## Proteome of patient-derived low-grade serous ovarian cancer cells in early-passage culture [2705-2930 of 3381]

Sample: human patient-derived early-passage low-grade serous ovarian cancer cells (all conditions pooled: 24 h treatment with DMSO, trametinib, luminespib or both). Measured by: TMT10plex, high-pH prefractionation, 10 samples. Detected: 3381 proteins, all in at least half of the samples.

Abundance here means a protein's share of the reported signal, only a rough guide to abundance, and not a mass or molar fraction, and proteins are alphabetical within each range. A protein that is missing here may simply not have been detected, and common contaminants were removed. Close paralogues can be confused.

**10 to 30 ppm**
Symbol,Protein
ABCB7,"Iron-sulfur clusters transporter ABCB7, mitochondrial"
ACAA1,"3-ketoacyl-CoA thiolase, peroxisomal"
ACSL1,Long-chain-fatty-acid--CoA ligase 1
AGPAT1,1-acyl-sn-glycerol-3-phosphate acyltransferase alpha
AIMP1,Aminoacyl tRNA synthase complex-interacting multifunctional protein 1
AKT2,RAC-beta serine/threonine-protein kinase
AKTIP,AKT-interacting protein
ALCAM,CD166 antigen
APPL1,DCC-interacting protein 13-alpha
ARAF,Serine/threonine-protein kinase A-Raf
ARAP3,"Arf-GAP with Rho-GAP domain, ANK repeat and PH domain-containing protein 3"
ARHGEF7/ARHGEF6,Rho guanine nucleotide exchange factor 7
ARL2BP,ADP-ribosylation factor-like protein 2-binding protein
ARL6,ADP-ribosylation factor-like protein 6
ASPSCR1,Tether containing UBX domain for GLUT4
AXL,Tyrosine-protein kinase receptor UFO
B3GAT3,Galactosylgalactosylxylosylprotein 3-beta-glucuronosyltransferase 3
CAT,Catalase
CCDC93,Coiled-coil domain-containing protein 93
CDC20,Cell division cycle protein 20 homolog
CENPE,Centromere-associated protein E
CENPL,Centromere protein L
CEP78,Centrosomal protein of 78 kDa
CHD2,Chromodomain-helicase-DNA-binding protein 2
CHKA,Choline kinase alpha
CHKB,Choline/ethanolamine kinase
CHMP7,Charged multivesicular body protein 7
CIAO2B,Cytosolic iron-sulfur assembly component 2B
CLDN1,Claudin-1
CNOT3,CCR4-NOT transcription complex subunit 3
COL18A1,Collagen alpha-1(XVIII) chain
COMMD4,COMM domain-containing protein 4
COX11,"Cytochrome c oxidase assembly protein COX11, mitochondrial"
CRLF3,Cytokine receptor-like factor 3
CYP4F11/CYP4F3/CYP4F12,Cytochrome P450 4F11
CYTH2/CYTH3,Cytohesin-2
DDX17,Probable ATP-dependent RNA helicase DDX17
DDX20,Probable ATP-dependent RNA helicase DDX20
DDX28,Probable ATP-dependent RNA helicase DDX28
DDX41,Probable ATP-dependent RNA helicase DDX41
DDX49,Probable ATP-dependent RNA helicase DDX49
DHPS,Deoxyhypusine synthase
DLG1,Disks large homolog 1
DMXL1,DmX-like protein 1
DPF2,Zinc finger protein ubi-d4
DTD1,D-aminoacyl-tRNA deacylase 1
DUT,"Deoxyuridine 5'-triphosphate nucleotidohydrolase, mitochondrial"
EHMT1,Histone-lysine N-methyltransferase EHMT1
EIF2B3,Translation initiation factor eIF2B subunit gamma
EML3,Echinoderm microtubule-associated protein-like 3
ERBB2,Receptor tyrosine-protein kinase erbB-2
ERCC2,General transcription and DNA repair factor IIH helicase subunit XPD
ERCC4,DNA repair endonuclease XPF
ETFDH,"Electron transfer flavoprotein-ubiquinone oxidoreductase, mitochondrial"
EXD2,Exonuclease 3'-5' domain-containing protein 2
EXOC1,Exocyst complex component 1
FADS1,Acyl-CoA (8-3)-desaturase
FAH,Fumarylacetoacetase
FAM20B,Glycosaminoglycan xylosylkinase
FBXO30,F-box only protein 30
FBXW11,F-box/WD repeat-containing protein 11
FCSK,L-fucose kinase
FDFT1,Squalene synthase
FUNDC1,FUN14 domain-containing protein 1
GCAT,"2-amino-3-ketobutyrate coenzyme A ligase, mitochondrial"
GLO1,Lactoylglutathione lyase
GMPPB,Mannose-1-phosphate guanylyltransferase catalytic subunit beta
GNL1,Guanine nucleotide-binding protein-like 1
GRSF1,G-rich sequence factor 1
GTF2H4,General transcription factor IIH subunit 4
GTF3C2,General transcription factor 3C polypeptide 2
HAUS3,HAUS augmin-like complex subunit 3
HAUS4,HAUS augmin-like complex subunit 4
HAUS5,HAUS augmin-like complex subunit 5
HDHD5,Haloacid dehalogenase-like hydrolase domain-containing 5
HEATR6,HEAT repeat-containing protein 6
HECTD3,E3 ubiquitin-protein ligase HECTD3
HEXA,Beta-hexosaminidase subunit alpha
HIP1R,Huntingtin-interacting protein 1-related protein
HLA-A,"HLA class I histocompatibility antigen, A alpha chain"
HMGCL,"Hydroxymethylglutaryl-CoA lyase, mitochondrial"
HOOK2,Protein Hook homolog 2
HUS1,Checkpoint protein HUS1
IDI1,Isopentenyl-diphosphate Delta-isomerase 1
IFRD2,Interferon-related developmental regulator 2
IFT88,Intraflagellar transport protein 88 homolog
IMP4,U3 small nucleolar ribonucleoprotein protein IMP4
IMPACT,Protein IMPACT
INTS11,Integrator complex subunit 11
INTS9,Integrator complex subunit 9
IREB2,Iron-responsive element-binding protein 2
ITSN1,Intersectin-1
KAT7,Histone acetyltransferase KAT7
KDELR2,ER lumen protein-retaining receptor 2
KIF3B,Kinesin-like protein KIF3B
KLHL12,Kelch-like protein 12
KLHL9/KLHL13,Kelch-like protein 9
L1CAM,Neural cell adhesion molecule L1
LONP2,"Lon protease homolog 2, peroxisomal"
LRCH1,Leucine-rich repeat and calponin homology domain-containing protein 1
MAN2B1,Lysosomal alpha-mannosidase
MAP4K5,Mitogen-activated protein kinase kinase kinase kinase 5
MECR,"Enoyl-[acyl-carrier-protein] reductase, mitochondrial"
MED17,Mediator of RNA polymerase II transcription subunit 17
MEMO1,Protein MEMO1
MIOS,GATOR2 complex protein MIOS
MMTAG2,Multiple myeloma tumor-associated protein 2
MOCOS,Molybdenum cofactor sulfurase
MRPL1,Large ribosomal subunit protein uL1m
MRPS2,Small ribosomal subunit protein uS2m
MSH3,DNA mismatch repair protein Msh3
MT-ND1,NADH-ubiquinone oxidoreductase chain 1
MTA1,Metastasis-associated protein MTA1
MTO1,"5-taurinomethyluridine-[tRNA] synthase subunit MTO1, mitochondrial"
NAGLU,Alpha-N-acetylglucosaminidase
NDC1,Nucleoporin NDC1
NDUFA10,"NADH dehydrogenase [ubiquinone] 1 alpha subcomplex subunit 10, mitochondrial"
NDUFAF3,NADH dehydrogenase [ubiquinone] 1 alpha subcomplex assembly factor 3
NDUFV1,"NADH dehydrogenase [ubiquinone] flavoprotein 1, mitochondrial"
NECAP2,Adaptin ear-binding coat-associated protein 2
NEDD8,Ubiquitin-like protein NEDD8
NIBAN1,Protein Niban 1
NME7,Nucleoside diphosphate kinase homolog 7
NPC1,NPC intracellular cholesterol transporter 1
NSA2,Ribosome biogenesis protein NSA2 homolog
NT5DC2,5'-nucleotidase domain-containing protein 2
NUBP1,Cytosolic Fe-S cluster assembly factor NUBP1
NUDT16L1,Tudor-interacting repair regulator protein
NUP54,Nucleoporin p54
OGFOD1,Prolyl 3-hydroxylase OGFOD1
OSBPL1A,Oxysterol-binding protein-related protein 1
P4HA2,Prolyl 4-hydroxylase subunit alpha-2
PDE4DIP,Myomegalin
PHLDB1,Pleckstrin homology-like domain family B member 1
PIAS2/PIAS1,E3 SUMO-protein ligase PIAS2
PIK3CB,"Phosphatidylinositol 4,5-bisphosphate 3-kinase catalytic subunit beta isoform"
PLCG2,"1-phosphatidylinositol 4,5-bisphosphate phosphodiesterase gamma-2"
PLPBP,Pyridoxal phosphate homeostasis protein
PNPLA4,Patatin-like phospholipase domain-containing protein 4
POGLUT3,Protein O-glucosyltransferase 3
POLE,DNA polymerase epsilon catalytic subunit A
POLG,DNA polymerase subunit gamma-1
POLR3E,DNA-directed RNA polymerase III subunit RPC5
POM121C/POM121,Nuclear envelope pore membrane protein POM 121C
PPP2R5A,Serine/threonine-protein phosphatase 2A 56 kDa regulatory subunit alpha isoform
PRCP,Lysosomal Pro-X carboxypeptidase
PRKCSH,Glucosidase 2 subunit beta
PRKD3,Serine/threonine-protein kinase D3
PRRC1,Protein PRRC1
PSMD10,26S proteasome non-ATPase regulatory subunit 10
PTCD1,"Pentatricopeptide repeat-containing protein 1, mitochondrial"
PTPN14,Tyrosine-protein phosphatase non-receptor type 14
PTPRK,Receptor-type tyrosine-protein phosphatase kappa
PUSL1,tRNA pseudouridine synthase-like 1
RABL3,Rab-like protein 3
RBBP9,Serine hydrolase RBBP9
RBM15,RNA-binding protein 15
RFX1,MHC class II regulatory factor RFX1
RIOX2,Ribosomal oxygenase 2
RNF40,E3 ubiquitin-protein ligase BRE1B
RPP40,Ribonuclease P protein subunit p40
RPS18,Small ribosomal subunit protein uS13
RRAS,Ras-related protein R-Ras
RSRC2,Arginine/serine-rich coiled-coil protein 2
SAAL1,Protein SAAL1
SBNO2,Protein strawberry notch homolog 2
SCAF4,SR-related and CTD-associated factor 4
SCEL,Sciellin
SHKBP1,SH3KBP1-binding protein 1
SIN3B,Paired amphipathic helix protein Sin3b
SLC30A5,Proton-coupled zinc antiporter SLC30A5
SLC38A10,Solute carrier family 38 member 10
SLC39A14,Metal cation symporter ZIP14
SLC44A1,Choline transporter-like protein 1
SLC4A7,Sodium bicarbonate cotransporter 3
SLC7A11,Cystine/glutamate transporter
SLC9A6,Sodium/hydrogen exchanger 6
SLCO4A1,Solute carrier organic anion transporter family member 4A1
SMARCD2/SMARCD3/SMARCD1,SWI/SNF-related matrix-associated actin-dependent regulator of chromatin subfamily D member 2
SOS2,Son of sevenless homolog 2
STAP2,Signal-transducing adaptor protein 2
STAT2,Signal transducer and activator of transcription 2
STRBP,Spermatid perinuclear RNA-binding protein
SURF1,Surfeit locus protein 1
TAF2,Transcription initiation factor TFIID subunit 2
TARBP1,tRNA (guanosine(18)-2'-O)-methyltransferase TARBP1
TBC1D10B,TBC1 domain family member 10B
TBL2,Transducin beta-like protein 2
TCIRG1,V-type proton ATPase 116 kDa subunit a 3
THNSL1,Threonine synthase-like 1
TMEM126A,Transmembrane protein 126A
TOLLIP,Toll-interacting protein
TOMM20,Mitochondrial import receptor subunit TOM20 homolog
TP53BP1,TP53-binding protein 1
TRAF1,TNF receptor-associated factor 1
TRAPPC11,Trafficking protein particle complex subunit 11
TRAPPC2L,Trafficking protein particle complex subunit 2-like protein
TRIM26,Tripartite motif-containing protein 26
TRPM4,Transient receptor potential cation channel subfamily M member 4
TTC13,Tetratricopeptide repeat protein 13
TTC5,Tetratricopeptide repeat protein 5
TUBA1A/TUBA3D/TUBA3C/…,Tubulin alpha-1A chain
TUBGCP5,Gamma-tubulin complex component 5
UBA7,Ubiquitin-like modifier-activating enzyme 7
UBE2D2/UBE2D3/UBE2D4,Ubiquitin-conjugating enzyme E2 D2
UBE2J1,Ubiquitin-conjugating enzyme E2 J1
UGCG,Ceramide glucosyltransferase
UTRN,Utrophin
UXS1,UDP-glucuronic acid decarboxylase 1
VANGL1,Vang-like protein 1
VANGL2,Vang-like protein 2
VASP,Vasodilator-stimulated phosphoprotein
VPS13D,Intermembrane lipid transfer protein VPS13D
VRK2,Serine/threonine-protein kinase VRK2
WWC1,Protein KIBRA
XPR1,Solute carrier family 53 member 1
ZNG1A/ZNG1B/ZNG1E/…,Zinc-regulated GTPase metalloprotein activator 1A

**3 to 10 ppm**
Symbol,Description
CCNA2/CCNA1,Cyclin-A2
DNTTIP2,Deoxynucleotidyltransferase terminal-interacting protein 2
LRRC57,Leucine-rich repeat-containing protein 57
MST1R,Macrophage-stimulating protein receptor
PPP3CA,Protein phosphatase 3 catalytic subunit alpha
RAVER1,Ribonucleoprotein PTB-binding 1
RCE1,CAAX prenyl protease 2
RNF123,E3 ubiquitin-protein ligase RNF123
TPRKB,EKC/KEOPS complex subunit TPRKB